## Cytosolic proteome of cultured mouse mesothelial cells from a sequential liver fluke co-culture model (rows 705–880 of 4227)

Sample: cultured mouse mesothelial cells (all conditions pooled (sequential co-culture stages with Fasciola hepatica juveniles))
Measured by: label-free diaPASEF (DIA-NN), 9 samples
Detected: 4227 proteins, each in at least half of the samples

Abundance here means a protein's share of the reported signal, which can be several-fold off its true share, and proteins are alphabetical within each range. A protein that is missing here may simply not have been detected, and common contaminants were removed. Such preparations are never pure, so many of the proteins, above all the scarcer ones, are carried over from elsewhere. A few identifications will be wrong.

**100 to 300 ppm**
Acaca (Acetyl-CoA carboxylase 1) [Q5SWU9]: known location: cytoplasm and cytosol; Adi1 (Acireductone dioxygenase) [Q99JT9]: known location: cytoplasm and nucleus; Afg2a (ATPase family gene 2 protein homolog A) [Q3UMC0]: known location: cytoplasm and mitochondrion; Ahcyl2/Ahcyl1 (Putative adenosylhomocysteinase 3) [Q68FL4]: known location: cytoplasm and microsome; Aldh16a1 (Aldehyde dehydrogenase family 16 member A1) [Q571I9]; Aldh9a1 (4-trimethylaminobutyraldehyde dehydrogenase) [Q9JLJ2]: known location: cytoplasm and cytosol; Alyref (THO complex subunit 4) [O08583]: known location: nucleus and cytoplasm; Ap1b1/Ap2b1 (AP-1 complex subunit beta-1) [O35643]: known location: cytoplasmic vesicle and clathrin-coated vesicle membrane; Ap2s1 (AP-2 complex subunit sigma) [P62743]: known location: cell membrane and membrane; Arf5 (ADP-ribosylation factor 5) [P84084]: known location: Golgi and cytoplasm; Arpp19 (cAMP-regulated phosphoprotein 19) [P56212]: known location: cytoplasm; Atp6v1a (V-type proton ATPase catalytic subunit A) [P50516]: known location: cytoplasm and cytosol; Atp6v1e1 (V-type proton ATPase subunit E 1) [P50518]: known location: apical cell membrane and cytoplasmic vesicle; Atxn10 (Ataxin-10) [P28658]: known location: cytoplasm and perinuclear region; Atxn2l (Ataxin-2-like protein) [Q7TQH0]: known location: membrane and cytoplasm; AW551984 (von Willebrand factor A domain-containing protein 5A) [Q8BGF0]; Bag3 (BAG family molecular chaperone regulator 3) [Q9JLV1]: known location: nucleus and cytoplasm; Bag6 (Large proline-rich protein BAG6) [Q9Z1R2]: known location: cytoplasm and cytosol; Banf1 (Barrier-to-autointegration factor) [O54962]: known location: nucleus and chromosome; Bclaf1 (Bcl-2-associated transcription factor 1) [Q8K019]: known location: cytoplasm and nucleus; Bola2 (BolA-like protein 2) [Q8BGS2]: known location: cytoplasm and nucleus; Bub3 (Mitotic checkpoint protein BUB3) [Q9WVA3]: known location: nucleus and chromosome; Capns1 (Calpain small subunit 1) [O88456]: known location: cytoplasm and cell membrane; Capza1 (F-actin-capping protein subunit alpha-1) [P47753]: known location: cytoplasm and cytoskeleton; Cars1 (Cysteine--tRNA ligase, cytoplasmic) [Q9ER72]: known location: cytoplasm; Cbfb (Core-binding factor subunit beta) [Q08024]: known location: nucleus; Cbx5 (Chromobox protein homolog 5) [Q61686]: known location: nucleus and chromosome; Ccdc25 (Coiled-coil domain-containing protein 25) [Q78PG9]: known location: cell membrane and endomembrane system; Ccdc43 (Coiled-coil domain-containing protein 43) [Q9CR29]; Ccs (Copper chaperone for superoxide dismutase) [Q9WU84]: known location: cytoplasm.
Cdc42 (Cell division control protein 42 homolog) [P60766]: known location: cell membrane and midbody; Cdk1 (Cyclin-dependent kinase 1) [P11440]: known location: nucleus and cytoplasm; Cdk4 (Cyclin-dependent kinase 4) [P30285]: known location: cytoplasm and nucleus; Cltb (Clathrin light chain B) [Q6IRU5]: known location: cytoplasmic vesicle membrane and membrane; Cnpy2 (Protein canopy homolog 2) [Q9QXT0]: known location: endoplasmic reticulum; Copg2 (Coatomer subunit gamma-2) [Q9QXK3]: known location: cytoplasm and cytosol; Coro7 (Coronin-7) [Q9D2V7]: known location: Golgi and cytoplasmic vesicle; Cpne3 (Copine-3) [Q8BT60]: known location: nucleus and cytoplasm; Csnk2a2 (Casein kinase II subunit alpha') [O54833]: known location: nucleus and cytoplasm; Cstf2 (Cleavage stimulation factor subunit 2) [Q8BIQ5]: known location: nucleus; Ctsb (Cathepsin B) [P10605]: known location: lysosome and melanosome; Dbnl (Drebrin-like protein) [Q62418]: known location: cytoplasm and cytoskeleton; Dctn2 (Dynactin subunit 2) [Q99KJ8]: known location: cytoplasm and cytoskeleton; Dctn3 (Dynactin subunit 3) [Q9Z0Y1]: known location: cytoplasm and cytoskeleton; Ddx19a (ATP-dependent RNA helicase DDX19A) [Q61655]: known location: cytoplasm and nucleus; Ddx21 (Nucleolar RNA helicase 2) [Q9JIK5]: known location: nucleus and nucleolus; Ddx3x (ATP-dependent RNA helicase DDX3X) [Q62167]: known location: cell membrane and nucleus; Dnajc7 (DnaJ homolog subfamily C member 7) [Q9QYI3]: known location: cytoplasm and nucleus; Drap1 (Dr1-associated corepressor) [Q9D6N5]: known location: nucleus; Drg2 (Developmentally-regulated GTP-binding protein 2) [Q9QXB9]: known location: nucleus and cytoplasm; Dut (Deoxyuridine 5'-triphosphate nucleotidohydrolase) [Q9CQ43]: known location: nucleus; Dync1h1 (Cytoplasmic dynein 1 heavy chain 1) [Q9JHU4]: known location: cytoplasm and cytoskeleton; Ecpas (Proteasome adapter and scaffold protein ECM29) [Q6PDI5]: known location: endoplasmic reticulum and endosome; Edf1 (Endothelial differentiation-related factor 1) [Q9JMG1]: known location: cytoplasm and nucleus; Eftud2 (116 kDa U5 small nuclear ribonucleoprotein component) [O08810]: known location: nucleus; Eif4h (Eukaryotic translation initiation factor 4H) [Q9WUK2]: known location: cytoplasm and perinuclear region; Elavl1 (ELAV-like protein 1) [P70372]: known location: cytoplasm and nucleus; Elp3 (Elongator complex protein 3) [Q9CZX0]: known location: cytoplasm and nucleus; Ewsr1 (RNA-binding protein EWS) [Q61545]: known location: nucleus and cytoplasm; Fam98b (Protein FAM98B) [Q80VD1]: known location: nucleus and cytoplasm.
Farsa (Phenylalanine--tRNA ligase alpha subunit) [Q8C0C7]: known location: cytoplasm; Fdps (Farnesyl pyrophosphate synthase) [Q920E5]: known location: cytoplasm; Fkbp5 (Peptidyl-prolyl cis-trans isomerase FKBP5) [Q64378]: known location: cytoplasm and nucleus; Flnc (Filamin-C) [Q8VHX6]: known location: cytoplasm and membrane; Fxr1 (RNA-binding protein FXR1) [Q61584]: known location: cytoplasm and cytoplasmic ribonucleoprotein granule; Gapvd1 (GTPase-activating protein and VPS9 domain-containing protein 1) [Q6PAR5]: known location: membrane and endosome; Gfpt1 (Glutamine--fructose-6-phosphate aminotransferase [isomerizing] 1) [P47856]; Gmfb (Glia maturation factor beta) [Q9CQI3]; Gnl1 (Guanine nucleotide-binding protein-like 1) [P36916]; Got2 (Aspartate aminotransferase, mitochondrial) [P05202]: known location: mitochondrion and cell membrane; Gps1 (COP9 signalosome complex subunit 1) [Q99LD4]: known location: cytoplasm and nucleus; Gstm6 (Glutathione S-transferase Mu 6) [O35660]: known location: cytoplasm; Hddc2 (5'-deoxynucleotidase HDDC2) [Q3SXD3]; Heatr3 (HEAT repeat-containing protein 3) [Q8BQM4]; Hgs (Hepatocyte growth factor-regulated tyrosine kinase substrate) [Q99LI8]: known location: cytoplasm and early endosome membrane; Hmgb2 (High mobility group protein B2) [P30681]: known location: nucleus and chromosome; Hnrnpc (Heterogeneous nuclear ribonucleoproteins C1/C2) [Q9Z204]: known location: nucleus; Hnrnpd (Heterogeneous nuclear ribonucleoprotein D0) [Q60668]: known location: nucleus and cytoplasm; Hnrnph1 (Heterogeneous nuclear ribonucleoprotein H) [O35737]: known location: nucleus and nucleoplasm; Hnrnpm (Heterogeneous nuclear ribonucleoprotein M) [Q9D0E1]: known location: nucleus; Hspa2 (Heat shock-related 70 kDa protein 2) [P17156]: known location: cytoplasm and cytoskeleton; Ide (Insulin-degrading enzyme) [Q9JHR7]: known location: cytoplasm and cytosol; Kif21a (Kinesin-like protein KIF21A) [Q9QXL2]: known location: cytoplasm and cytoskeleton; Kif5a/Kif5b (Kinesin heavy chain isoform 5A) [P33175]: known location: cytoplasm and perinuclear region; Lrpap1 (Alpha-2-macroglobulin receptor-associated protein) [P55302]: known location: rough endoplasmic reticulum lumen and endoplasmic reticulum; Mapk14 (Mitogen-activated protein kinase 14) [P47811]: known location: cytoplasm and nucleus; Mapk3 (Mitogen-activated protein kinase 3) [Q63844]: known location: cytoplasm and nucleus; Mbnl2 (Muscleblind-like protein 2) [Q8C181]: known location: nucleus and cytoplasm; Memo1 (Protein MEMO1) [Q91VH6]; Mtpn (Myotrophin) [P62774]: known location: cytoplasm and nucleus.
Mycbp (c-Myc-binding protein) [Q9EQS3]: known location: cytoplasm and nucleus; Myg1 (MYG1 exonuclease) [Q9JK81]: known location: nucleus and nucleoplasm; Myo1c (Unconventional myosin-Ic) [Q9WTI7]: known location: cytoplasm and nucleus; Naa10 (N-alpha-acetyltransferase 10) [Q9QY36]: known location: cytoplasm and nucleus; Ncapd2 (Condensin complex subunit 1) [Q8K2Z4]: known location: nucleus and cytoplasm; Nln (Neurolysin, mitochondrial) [Q91YP2]: known location: mitochondrion and cytoplasm; Nop56 (Nucleolar protein 56) [Q9D6Z1]: known location: nucleus and nucleolus; Nrdc (Nardilysin) [Q8BHG1]: known location: mitochondrion and cell projection; Nt5dc1 (5'-nucleotidase domain-containing protein 1) [Q8C5P5]; Ntmt1 (N-terminal Xaa-Pro-Lys N-methyltransferase 1) [Q8R2U4]: known location: nucleus; Ostf1 (Osteoclast-stimulating factor 1) [Q62422]: known location: cytoplasm; Oxsr1 (Serine/threonine-protein kinase OSR1) [Q6P9R2]: known location: cytoplasm; Pafah1b1 (Platelet-activating factor acetylhydrolase IB subunit beta) [P63005]: known location: cytoplasm and cytoskeleton; Paip1 (Polyadenylate-binding protein-interacting protein 1) [Q8VE62]: known location: cytoplasm; Pak2 (Serine/threonine-protein kinase PAK 2) [Q8CIN4]: known location: cytoplasm and nucleus; Papss1 (Bifunctional 3'-phosphoadenosine 5'-phosphosulfate synthase 1) [Q60967]; Pcnp (PEST proteolytic signal-containing nuclear protein) [Q6P8I4]: known location: nucleus; Pdcd6ip (Programmed cell death 6-interacting protein) [Q9WU78]: known location: cytoplasm and cytosol; Pde6d (Retinal rod rhodopsin-sensitive cGMP 3',5'-cyclic phosphodiesterase subunit delta) [O55057]: known location: cytoplasm and cytosol; Pdia4 (Protein disulfide-isomerase A4) [P08003]: known location: endoplasmic reticulum and melanosome; Pdia6 (Protein disulfide-isomerase A6) [Q922R8]: known location: endoplasmic reticulum and cell membrane; Pdlim1 (PDZ and LIM domain protein 1) [O70400]: known location: cytoplasm and cytoskeleton; Pdlim5 (PDZ and LIM domain protein 5) [Q8CI51]: known location: postsynaptic density and presynapse; Pepd (Xaa-Pro dipeptidase) [Q11136]; Pfkl (ATP-dependent 6-phosphofructokinase, liver type) [P12382]: known location: cytoplasm; Pfkm (ATP-dependent 6-phosphofructokinase, muscle type) [P47857]: known location: cytoplasm and cell projection; Plaa (Phospholipase A-2-activating protein) [P27612]: known location: nucleus and cytoplasm; Plec (Plectin) [Q9QXS1]: known location: cytoplasm and cytoskeleton; Ppil1 (Peptidyl-prolyl cis-trans isomerase-like 1) [Q9D0W5]: known location: nucleus; Ppp1cb (Serine/threonine-protein phosphatase PP1-beta catalytic subunit) [P62141]: known location: cytoplasm and nucleus.
Ppp2r5d (Serine/threonine-protein phosphatase 2A 56 kDa regulatory subunit) [Q7TNL5]; Prdx4 (Peroxiredoxin-4) [O08807]: known location: cytoplasm and endoplasmic reticulum; Pygb (Glycogen phosphorylase, brain form) [Q8CI94]; Rab1a (Ras-related protein Rab-1A) [P62821]: known location: Golgi and endoplasmic reticulum; Rab6a (Ras-related protein Rab-6A) [P35279]: known location: Golgi and cytoplasmic vesicle; Ranbp2 (E3 SUMO-protein ligase RanBP2) [Q9ERU9]: known location: nucleus and nuclear pore complex; Ranbp3 (Ran-binding protein 3) [Q9CT10]: known location: cytoplasm and nucleus; Rap1a/Rap1b (Ras-related protein Rap-1A) [P62835]: known location: cell membrane and cell junction; Rbm39 (RNA-binding protein 39) [Q8VH51]: known location: nucleus; Rbx1 (E3 ubiquitin-protein ligase RBX1) [P62878]: known location: cytoplasm and nucleus; Rcc2 (Protein RCC2) [Q8BK67]: known location: nucleus and nucleolus; Rheb (GTP-binding protein Rheb) [Q921J2]: known location: endomembrane system and lysosome; Rida (2-iminobutanoate/2-iminopropanoate deaminase) [P52760]: known location: cytoplasm and nucleus; Rpa3 (Replication protein A 14 kDa subunit) [Q9CQ71]: known location: nucleus; Rrbp1 (Ribosome-binding protein 1) [Q99PL5]: known location: endoplasmic reticulum; Rrm1 (Ribonucleoside-diphosphate reductase large subunit) [P07742]: known location: cytoplasm; RTRAF (RNA transcription, translation and transport factor protein) [Q9CQE8]: known location: nucleus and cytoplasm; Samhd1 (Deoxynucleoside triphosphate triphosphohydrolase SAMHD1) [Q60710]: known location: nucleus and chromosome; Sarnp (SAP domain-containing ribonucleoprotein) [Q9D1J3]: known location: nucleus; Sart3 (Spliceosome associated factor 3, U4/U6 recycling protein) [Q9JLI8]: known location: nucleus and nucleoplasm; Scp2 (Sterol carrier protein 2) [P32020]: known location: cytoplasm and peroxisome; Sec31a (Protein transport protein Sec31A) [Q3UPL0]: known location: cytoplasm and cytoplasmic vesicle; Serpinh1 (Serpin H1) [P19324]: known location: endoplasmic reticulum; Sf3b1 (Splicing factor 3B subunit 1) [Q99NB9]: known location: nucleus; Sf3b2 (Splicing factor 3B subunit 2) [Q3UJB0]: known location: nucleus; Smc2 (Structural maintenance of chromosomes protein 2) [Q8CG48]: known location: nucleus and cytoplasm; Smc3 (Structural maintenance of chromosomes protein 3) [Q9CW03]: known location: nucleus and chromosome; Snrnp70 (U1 small nuclear ribonucleoprotein 70 kDa) [Q62376]: known location: nucleus and nucleoplasm; Snu13 (NHP2-like protein 1) [Q9D0T1]: known location: nucleus and nucleolus; Sptbn1 (Spectrin beta chain, non-erythrocytic 1) [Q62261]: known location: cytoplasm and cytoskeleton.
Srsf3 (Serine/arginine-rich splicing factor 3) [P84104]: known location: nucleus and cytoplasm; Tfg (TFG protein) [Q9Z1A1]; Thumpd1 (THUMP domain-containing protein 1) [Q99J36]; Tnpo3 (Transportin-3) [Q6P2B1]: known location: nucleus and cytoplasm; Tpm1 (Tropomyosin alpha-1 chain) [P58771]: known location: cytoplasm and cytoskeleton; Tpp2 (Tripeptidyl-peptidase 2) [Q64514]: known location: cytoplasm and nucleus; Trappc12 (Trafficking protein particle complex subunit 12) [Q8K2L8]: known location: endoplasmic reticulum and nucleus; Trappc3 (Trafficking protein particle complex subunit 3) [O55013]: known location: Golgi and endoplasmic reticulum; Trnt1 (CCA tRNA nucleotidyltransferase 1, mitochondrial) [Q8K1J6]: known location: mitochondrion and cytoplasm; Tubb6 (Tubulin beta-6 chain) [Q922F4]: known location: cytoplasm and cytoskeleton; Txndc5 (Thioredoxin domain-containing protein 5) [Q91W90]: known location: endoplasmic reticulum; Uap1 (UDP-N-acetylhexosamine pyrophosphorylase) [Q91YN5]: known location: cytoplasm and cytosol; Ube3c (Ubiquitin-protein ligase E3C) [Q80U95]; Ubqln1 (Ubiquilin-1) [Q8R317]: known location: nucleus and cytoplasm; Uchl4/Uchl3 (Ubiquitin carboxyl-terminal hydrolase isozyme L4) [P58321]: known location: cytoplasm; Ufm1 (Ubiquitin-fold modifier 1) [P61961]: known location: nucleus and cytoplasm; Umps (Uridine 5'-monophosphate synthase) [P13439]; Unc45a (Protein unc-45 homolog A) [Q99KD5]: known location: cytoplasm and perinuclear region; Usp9x (Ubiquitin carboxyl-terminal hydrolase 9X) [P70398]: known location: cytoplasm and cytosol; Vps29 (Vacuolar protein sorting-associated protein 29) [Q9QZ88]: known location: cytoplasm and membrane; Wbp2 (WW domain-binding protein 2) [P97765]: known location: cytoplasm and nucleus; Wdr12 (Ribosome biogenesis protein WDR12) [Q9JJA4]: known location: nucleus and nucleolus; Xpnpep1 (Xaa-Pro aminopeptidase 1) [Q6P1B1]: known location: cytoplasm and cytosol; Xpo5 (Exportin-5) [Q924C1]: known location: nucleus and cytoplasm; Xpot (Exportin-T) [Q9CRT8]: known location: nucleus and cytoplasm; Ywhaz (14-3-3 protein zeta/delta) [P63101]: known location: cytoplasm and melanosome.